# Vitis vinifera PCI domain-containing protein (VIT_02s0025g02010)

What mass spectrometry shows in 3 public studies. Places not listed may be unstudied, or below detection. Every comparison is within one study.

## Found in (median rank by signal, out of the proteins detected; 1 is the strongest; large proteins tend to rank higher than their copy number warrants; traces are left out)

- berry skin (Vitis vinifera with Vitis berlandieri with Vitis riparia) — no. 560 of 1000 (1 study)
- berry skin — no. 600 of 1000 (1 study)
- berry mesocarp — no. 730 of 1400 (1 study)
- leaf petiole — no. 1600 of 3900 (1 study)
- leaf petiole (Vitis vinifera with Grapevine red blotch virus) — no. 1600 of 4000 (1 study)
- leaf (Vitis vinifera with Grapevine red blotch virus) — no. 1700 of 3000 (1 study)
- leaf — no. 1900 of 2900 (1 study)

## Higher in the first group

- berry mesocarp of Niagara Rosada grapevine | post-veraison vs pre-veraison | 2.3× (n=3)
- berry mesocarp of Niagara Rosada grapevine | post-veraison vs veraison | 3.2× (n=3)